# Mytilus galloprovincialis Stress-induced-phosphoprotein 1 (MGAL_10B006565)

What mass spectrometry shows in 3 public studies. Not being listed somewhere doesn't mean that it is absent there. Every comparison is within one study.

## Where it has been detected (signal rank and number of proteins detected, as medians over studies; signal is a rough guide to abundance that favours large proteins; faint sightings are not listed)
  gill; #100 of 3600 (1 study)
  hemocytes; #120 of 1100 (1 study)
  oocytes; #430 of 2700 (1 study)